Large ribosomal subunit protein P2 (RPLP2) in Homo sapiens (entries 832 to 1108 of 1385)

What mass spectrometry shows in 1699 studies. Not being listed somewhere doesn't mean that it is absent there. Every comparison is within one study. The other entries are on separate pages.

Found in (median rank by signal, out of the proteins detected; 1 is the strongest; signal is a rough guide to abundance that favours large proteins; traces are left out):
• white blood cells	#870 of 2100 (2 studies, 220 to 1500)
• intervertebral disc	#710 of 1400 (1 study)
• prostate tumor orthograft (Homo sapiens with Mus musculus)	#1000 of 3100 (1 study)
• lymph node perfusate	#740 of 1500 (1 study)
• bladder cancer cell lines	#1300 of 4900 (1 study)
• HFFF2 cells	#1600 of 6700 (1 study)
• Ishikawa cells	#1400 of 5400 (2 studies, 400 to 2400)
• meninges	#1000 of 2800 (2 studies, 850 to 1200)
• hepatic progenitor cells	#1200 of 3400 (1 study)
• KM12 cells	#1500 of 5500 (2 studies, 50 to 2900)
• upper respiratory tract swabs (Homo sapiens with Severe acute respiratory syndrome coronavirus 2)	#700 of 1200 (1 study)
• CD4+ CAR-T cells	#1400 of 5100 (1 study)
• hepatocyte-like cells	#1200 of 3300 (1 study)
• alveoli	#770 of 1400 (1 study)
• gastric tumor tissue immune cells	#840 of 1600 (1 study)
• dentate gyrus	#1400 of 4900 (1 study)
• dental plaque (microbial community with Homo sapiens)	#1000 of 2500 (1 study)
• follicular fluid	#650 of 980 (1 study)
• RC-K8 cells	#1900 of 7800 (1 study)
• Hs68 cells	#730 of 1200 (1 study)
• olfactory bulb	#1200 of 2700 (1 study)
• skull bone marrow	#1500 of 4300 (1 study)
• macrophages	#1400 of 3600 (2 studies, 530 to 2300)
• hTERT-BJ-5ta fibroblasts	#1100 of 2300 (1 study)
• bone marrow stromal stem cells	#1400 of 3700 (1 study)
• temporal cortex	#1700 of 5300 (1 study)
• pleura	#1800 of 5500 (1 study)
• hippocampal graft (Homo sapiens with Mus musculus)	#2100 of 7600 (1 study)
• prefrontal cortex	#980 of 1600 (3 studies, 730 to 1100)
• 3D bone model	#1400 of 3300 (1 study)
• gastric tumor tissue	#950 of 1500 (1 study)
• Purkinje cells	#1400 of 3400 (1 study)
• kidney tubules	#1700 of 5000 (1 study)
• HFF cells infected with parasites (Toxoplasma gondii with Homo sapiens)	#1600 of 4000 (1 study)
• blood platelets	#1100 of 1900 (3 studies, 950 to 1300)
• blood	#1500 of 3400 (1 study)
• ventricular zone	#1300 of 2600 (1 study)
• urine	#1300 of 2400 (3 studies, 1200 to 1300)
• LNCaP-abl cells	#1100 of 1900 (1 study)
• uterine fluid	#1300 of 2400 (1 study)
• WI-38 cells	#1300 of 2500 (1 study)
• SW1710 cells	#1300 of 2500 (1 study)
• vertebra bone marrow	#2000 of 5400 (1 study)
• ABC-1 cells	#1600 of 3300 (1 study)
• K029A cells	#2200 of 6600 (1 study)
• A549 cells (Homo sapiens with Influenza B virus)	#2000 of 5300 (1 study)
• platelets	#1700 of 3500 (5 studies, 790 to 2300)
• prostate cancer organoids	#2400 of 7100 (1 study)
• right ventricle myocardium	#1500 of 2600 (1 study)
• cortical plate	#1500 of 2600 (1 study)
• osteoblasts	#2500 of 7100 (1 study)
• occipital artery	#1900 of 4200 (1 study)
• cartilage chondrocytes	#1700 of 3100 (1 study)
• bone marrow mesenchymal stem cells	#2000 of 4000 (3 studies, 620 to 2800)
• H1792 cells	#1700 of 2900 (1 study)
• midbrain organoids	#2100 of 4400 (2 studies, 460 to 3800)
• white matter	#1700 of 2600 (5 studies, 590 to 1800)
• monocytes (Homo sapiens with Zika virus)	#1800 of 2800 (1 study)
• giant cell tumor of bone cells	#2900 of 7000 (1 study)
• osteosarcoma cells	#3000 of 7100 (1 study)
• thoracic aorta	#3000 of 6800 (1 study)
• low-grade serous ovarian cancer cells	#2200 of 3400 (1 study)
• mammary epithelial and breast cancer cell lines	#2900 of 4300 (1 study)
• anterior lens capsule	#3600 of 5500 (1 study)
• stem cell-derived cerebral organoids	#3700 of 5600 (1 study)

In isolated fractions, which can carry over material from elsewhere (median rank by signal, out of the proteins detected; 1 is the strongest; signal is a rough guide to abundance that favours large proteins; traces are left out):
• mammary epithelial cells, ribosomes	#1 of 880 (1 study)
• Huh7 cells, polysomes (Homo sapiens with Zika virus)	#6 of 960 (1 study)
• Huh7 cells, polysomes (Homo sapiens with Dengue virus)	#6 of 880 (1 study)
• Huh7 cells, polysomes (Homo sapiens with Poliovirus)	#7 of 990 (1 study)
• Huh7 cells, polysomes	#8 of 990 (1 study)
• BLaER1 cells, chromatin	#19 of 4800 (1 study)
• HEK293 cells, extracellular vesicles	#10 of 770 (1 study)
• IMR-5 cells, plasma membrane	#37 of 4500 (1 study)
• MDA-MB-231 cells, cytosol	#38 of 4200 (1 study)
• AC16 cells, extracellular vesicles	#27 of 2000 (1 study)
• endothelial cells, extracellular vesicles	#21 of 1100 (1 study)
• SK-N-BE(2)-C cells, plasma membrane	#45 of 4900 (1 study)
• MT-2 cells, culture medium (Homo sapiens with human T-lymphotropic virus 1)	#19 of 830 (1 study)
• NLF cells, plasma membrane	#44 of 4300 (1 study)
• IMR-90 cells, insoluble fraction	#58 of 7300 (1 study)
• HEK293 cells, polysome fractions 11-20	#33 of 2300 (1 study)
• liver, mitochondria	#16 of 480 (1 study)
• neuroblastoma xenograft, plasma membrane	#48 of 4300 (1 study)
• HEK293 cells, polysome fractions 9-10	#41 of 2900 (1 study)
• SH-SY5Y cells, plasma membrane	#52 of 4600 (1 study)
• trophectoderm stem cells, nanovesicles	#36 of 2100 (1 study)
• HEK293 cells, Sarkosyl-soluble fraction	#49 of 3300 (1 study)
• K562 cells, mitochondria insoluble fraction	#47 of 2700 (1 study)
• HEK293F cells, sucrose cushion pellet	#42 of 2000 (1 study)
• MDS-L cells, nucleus	#46 of 2400 (1 study)
• HEK293 cells, nucleoplasm	#61 of 4000 (1 study)
• MDA-MB-231 cells, nucleus	#66 of 4600 (1 study)
• NB-EBC1 cells, plasma membrane	#69 of 5000 (1 study)
• neuroblastoma tumoroids, culture medium	#35 of 1200 (1 study)
• engineered vascular tissue, soluble extract	#94 of 8100 (1 study)
• HEK293F cells, microsomes	#63 of 3500 (1 study)
• NCCIT cells, membranes	#62 of 3400 (1 study)
• SK-N-AS cells, plasma membrane	#75 of 4400 (1 study)
• UL3 cells, acid-soluble proteins	#21 of 340 (1 study)
• HAP1 cells, mitochondria	#62 of 2700 (1 study)
• KG-1a cells, SMA-resistant membranes	#61 of 2700 (1 study)
• 16HBE14o- cells, microvesicles	#73 of 3800 (1 study)
• U2OS cells, mitochondria-enriched membranes	#75 of 3900 (1 study)
• 16HBE14o- cells, microvesicles (Homo sapiens with Mycobacteroides abscessus)	#87 of 4500 (1 study)
• HEK293F cells, cytoplasm	#100 of 5700 (1 study)
• HEK293T cells, virus-like particles	#14 of 93 (1 study)
• NCI-H358 tumoroids, extracellular matrix extract	#73 of 2500 (1 study)
• iPSC-derived cardiac fibroblast matrix, decellularized extracellular matrix	#120 of 5700 (1 study)
• SK-OV-3 cells, extracellular vesicles	#55 of 1200 (1 study)
• NBL-S cells, plasma membrane	#110 of 4800 (1 study)
• HEK293F cells, cytosol	#90 of 2900 (1 study)
• NGP cells, plasma membrane	#120 of 5500 (1 study)
• rhabdomyosarcoma cells, membranes	#110 of 4500 (1 study)
• P493-6 cells, membranes	#91 of 2700 (1 study)
• HepG2 cells, culture medium	#60 of 1100 (1 study)
• MCF7 cells, cytosol	#51 of 810 (1 study)
• HCT116 cells, culture medium	#93 of 2500 (1 study)
• Expi293F cells, extracellular vesicles	#100 of 2900 (1 study)
• breast cancer cell lines, culture medium	#74 of 1500 (1 study)
• PANC-1 cells, culture medium	#100 of 2800 (1 study)
• A549 cells, early endosomes (Homo sapiens with Influenza A virus)	#180 of 7400 (1 study)
• HEK293 cells, exported nanoparticle-condensate complexes	#100 of 2500 (1 study)
• KOPN-8 cells, cell surface	#95 of 2100 (1 study)
• BEAS-2B cells, cytoplasm	#130 of 3800 (1 study)
• THP-1 macrophages, lipid droplets	#89 of 1600 (1 study)
• MIA PaCa-2 cells, culture medium	#120 of 2600 (2 studies, 110 to 120)
• Expi293F cells, ribosomes	#46 of 410 (1 study)
• tumoroids, culture medium	#63 of 760 (1 study)
• HD-MB03 cells, nucleus	#110 of 2200 (1 study)
• pancreatic cancer cell lines, nucleus	#120 of 2800 (1 study)
• substantia nigra, neuromelanin granules	#98 of 1800 (1 study)
• adipose-derived mesenchymal stromal cells, culture medium	#140 of 3700 (2 studies, 120 to 160)
• BV-173 cells, cell surface	#120 of 2500 (1 study)
• KBM-7 cells, chromatin	#140 of 3200 (1 study)
• foreskin fibroblasts, cytoplasm	#190 of 5900 (1 study)
• JEG-3 cells, extracellular vesicles	#100 of 1600 (1 study)
• JEG-3 cells, extracellular vesicles (Homo sapiens with Zika virus)	#100 of 1600 (1 study)
• BxPC-3 cells, culture medium	#130 of 2600 (1 study)
• prostate cancer cells, culture medium	#150 of 3600 (2 studies, 27 to 280)
• HCT116 cells, membranes	#140 of 3100 (2 studies, 58 to 220)
• 16HBE14o- cells, extracellular vesicles	#75 of 830 (1 study)
• HEK293F cells, nucleus	#190 of 5100 (1 study)
• T-47D cells, extracellular vesicles	#69 of 690 (1 study)
• K562 cells, mitochondria soluble fraction	#120 of 2200 (1 study)
• pancreatic ductal adenocarcinoma cells, secretome	#150 of 3100 (1 study)
• U2OS cells, microtubule-enriched residue	#140 of 2800 (1 study)
• K562 cells, lysosomal insoluble fraction	#160 of 3600 (1 study)
• iPSC-derived astrocytes, extracellular vesicles (Homo sapiens with JC polyomavirus)	#170 of 3600 (1 study)
• Kelly cells, plasma membrane	#160 of 3400 (1 study)
• fibroblasts, ribosomes	#56 of 400 (1 study)
• AMO-1 cells, cell surface	#140 of 2600 (3 studies, 130 to 180)
• RPE1 cells, chromatin	#190 of 4600 (1 study)
• U937 cells, culture medium	#130 of 2100 (1 study)
• HCT116 cells, cytoplasm	#160 of 3000 (2 studies, 71 to 240)
• Caco-2 cells, culture medium	#130 of 2000 (1 study)
• fibroblasts, culture medium	#59 of 400 (1 study)
• MM.1S cells, cell surface	#160 of 2900 (1 study)
• fibroblasts, mitochondria-enriched membranes	#170 of 3100 (1 study)
• colorectal cancer cell lines, culture medium	#200 of 4100 (1 study)
• HaCaT cells, culture medium	#110 of 1300 (1 study)
• HEK293 cells, cytosol	#180 of 3500 (1 study)
• K562 cells, lysosomes	#190 of 3700 (1 study)
• SH-SY5Y cells, extracellular neuromelanin-like granules	#140 of 1900 (1 study)
• iPSC-derived cardiomyocytes, culture medium	#120 of 1500 (1 study)
• MIA PaCa-2 cells, membranes	#150 of 2300 (1 study)
• HAP1 cells, nucleus	#160 of 2400 (1 study)
• RPMI 8226 cells, cell surface	#180 of 2900 (2 studies, 140 to 220)
• SW480 cells, culture medium	#240 of 5100 (1 study)
• HEK293 cells, soluble fraction	#220 of 4300 (1 study)
• BEL-1 cells, cell surface	#160 of 2300 (1 study)
• Jurkat cells, SMA-resistant membranes	#130 of 1500 (1 study)
• SW1353 cells, ribosomes	#64 of 360 (1 study)
• fetal cortex cerebroids, cellular CHAPS-soluble fraction	#180 of 2700 (1 study)
• liver, microsomes	#220 of 3800 (1 study)
• BEAS-2B cells, nucleus	#220 of 3600 (1 study)
• lung cancer cell lines, culture medium	#230 of 4100 (1 study)
• trophectoderm stem cells, extracellular vesicles	#170 of 2300 (1 study)
• virions (Human betaherpesvirus 5 with Homo sapiens)	#190 of 2800 (1 study)
• glioblastoma cells, mitochondria-associated membranes	#320 of 7500 (1 study)
• cardiac progenitor cells, extracellular vesicles	#110 of 880 (1 study)
• PC-3 cells, membranes	#260 of 4600 (1 study)
• HEK293 cells, mitochondria	#220 of 3400 (5 studies, 89 to 360)
• U-87 MG cells, histones	#69 of 320 (1 study)
• brain microvascular endothelial cells, culture medium	#160 of 1700 (1 study)
• ASC52telo cells, extracellular vesicles	#240 of 3700 (1 study)
• umbilical vein endothelial cells, mitochondria	#220 of 2900 (1 study)
• HEK293T cells, mitoribosomes	#98 of 580 (1 study)
• MEG-01 cells, secretome	#200 of 2300 (1 study)
• lung, soluble fraction	#200 of 2300 (1 study)
• HCT116 cells, nucleoli	#130 of 970 (1 study)
• brain microvascular endothelial cells, extracellular vesicles	#160 of 1500 (3 studies, 120 to 200)
• NALM-6 cells, SMA-resistant membranes	#100 of 580 (1 study)
• endometrial tumor, extracellular vesicles	#130 of 900 (1 study)
• K562 cells, mitochondria	#240 of 3100 (1 study)
• umbilical vein endothelial cells, mitochondria (Homo sapiens with Acinetobacter baumannii)	#220 of 2600 (1 study)
• melanoma cells, 80S monosomes	#67 of 250 (1 study)
• pancreatic stellate cells, culture medium	#200 of 2100 (1 study)
• MIHA cells, extracellular vesicles	#180 of 1800 (1 study)
• fetal cortex cerebroids, soluble ECM fraction	#230 of 2800 (1 study)
• A549 cells, late endosomes (Homo sapiens with Influenza A virus)	#370 of 7200 (1 study)
• MDA-MB-231 cells, extracellular vesicles	#200 of 2000 (3 studies, 63 to 250)
• L363 cells, cell surface	#240 of 3000 (1 study)
• ARPE-19 cells, early endosomes	#230 of 2600 (1 study)
• HEK293T cells, lysosomes	#240 of 2700 (1 study)
• iPSC-derived motor neurons, synaptosomes	#260 of 3300 (1 study)
• vascular smooth muscle cells, extracellular vesicles	#220 of 2300 (2 studies, 120 to 320)
• SUP-B15 cells, cell surface	#220 of 2300 (1 study)
• MCF7 cells, nucleus	#140 of 980 (1 study)
• SEM cells, cell surface	#220 of 2400 (1 study)
• KU812 cells, RNA-binding proteome	#170 of 1400 (1 study)
• THP-1 cells, culture medium	#210 of 2000 (1 study)
• HBEC34-KT cells, culture medium	#180 of 1400 (1 study)
• HS-5 cells, culture medium	#210 of 1900 (1 study)
• BJ fibroblasts, protein aggregates	#180 of 1500 (1 study)
• primary NK cells, extracellular vesicles	#200 of 1700 (1 study)
• MIA PaCa-2 cells, soluble fraction	#220 of 2000 (1 study)
• colorectal cancer organoids, culture medium	#300 of 3700 (1 study)
• EBV B lymphoblastoid cells, cell surface	#260 of 2700 (1 study)
• 3D bone model, culture medium	#240 of 2300 (1 study)
• iPSC-derived astrocytes, extracellular vesicles	#300 of 3600 (1 study)
• pancreatic cancer cell lines, culture medium	#270 of 2900 (2 studies, 200 to 350)
• RPE1 cells, DNA-protein cross-links	#240 of 2200 (1 study)
• LS1034 cells, culture medium	#380 of 5700 (1 study)
• induced pluripotent stem cells, mitochondria-enriched membranes	#300 of 3300 (1 study)
• RKO cells, culture medium	#240 of 2200 (1 study)
• REH cells, cell surface	#250 of 2300 (1 study)
• Kelly cells, culture medium	#140 of 690 (1 study)
• lung fibroblasts, extracellular matrix	#160 of 850 (1 study)
• hippocampus, RIPA buffer extract	#340 of 4200 (1 study)
• monocyte-derived macrophages, culture medium	#160 of 930 (1 study)
• Jurkat cells, extracellular vesicles	#370 of 4600 (1 study)
• HepaRG cells, culture medium	#140 of 640 (1 study)
• iPSC-derived astrocytes, culture medium	#310 of 3100 (1 study)
• cancer-associated fibroblasts, culture medium	#350 of 4100 (1 study)
• HCT116 cells, nucleus	#310 of 3100 (4 studies, 96 to 770)
• HEK293 cells, culture medium	#250 of 1900 (2 studies, 200 to 290)
• SHEP21N cells, membranes	#320 of 3200 (1 study)
• TOM-1 cells, cell surface	#280 of 2300 (1 study)
• HEK293 cells, chromatin	#390 of 4500 (1 study)
• HL-60 cells, nucleus	#210 of 1300 (1 study)
• MCF-7 cells, extracellular vesicles	#210 of 1200 (2 studies, 33 to 380)
• K562 cells, extracellular vesicles	#200 of 1200 (1 study)
• breast, extracellular matrix	#140 of 540 (1 study)
• liver, low-speed pellet	#360 of 3600 (1 study)
• RS4;11 cells, cell surface	#310 of 2600 (1 study)
• HIPEC cells, extracellular vesicles	#290 of 2200 (1 study)
• hippocampus, lysis buffer extract	#400 of 4300 (1 study)
• HEK293T cells, extracellular vesicles	#290 of 2300 (4 studies, 230 to 550)
• RL95-2 cells, extracellular vesicles	#230 of 1400 (1 study)
• liver, S9 fraction	#180 of 850 (1 study)
• endothelial cell-pericyte junctions, cell-cell junctions	#160 of 630 (1 study)
• OMM2.5 cells, extracellular vesicles	#250 of 1600 (1 study)
• hippocampus, extracellular vesicles	#190 of 870 (1 study)
• dental pulp stem cells, culture medium	#310 of 2300 (1 study)
• fibroblasts, organelles	#520 of 6700 (1 study)
• MDA-MB-231 cells, culture medium	#280 of 1900 (2 studies, 22 to 530)
• MCF10A cells, extracellular vesicles	#250 of 1500 (2 studies, 240 to 260)
• KE-37 cells, centrosomes	#350 of 3000 (1 study)
• brain, extracellular matrix	#220 of 1200 (1 study)
• Ewing sarcoma xenograft tumors, plasma membrane (Homo sapiens with Mus musculus)	#280 of 1800 (1 study)
• HEK293T cells, culture medium	#260 of 1600 (1 study)
• MHCCLM3 cells, extracellular vesicles	#250 of 1500 (1 study)
• breast adipose tissue, extracellular vesicles	#310 of 2300 (1 study)
• MHCC97L cells, culture medium	#220 of 1100 (1 study)
• Jurkat cells, nucleus	#290 of 1900 (1 study)
• MHCC97L cells, extracellular vesicles	#250 of 1500 (1 study)
• retina, lysis buffer extract	#440 of 4400 (1 study)
• mesenchymal stromal cells, extracellular vesicles	#310 of 2200 (1 study)
• fibroblasts, organelles (Homo sapiens with Murine respirovirus)	#550 of 6700 (1 study)
• NB-19 cells, culture medium	#190 of 750 (1 study)
• AGS cells, extracellular vesicles (Homo sapiens with Helicobacter pylori)	#280 of 1600 (1 study)
• H1299 cells, nuclear inclusions	#400 of 3300 (1 study)
• HIPEC cells, extracellular vesicles (Homo sapiens with Human betaherpesvirus 5)	#330 of 2300 (1 study)
• breast fibroblasts, extracellular vesicles	#240 of 1100 (1 study)
• AGS cells, extracellular vesicles	#270 of 1400 (1 study)
• ARH-77 cells, cell surface	#360 of 2500 (1 study)
• retina, RIPA buffer extract	#480 of 4600 (1 study)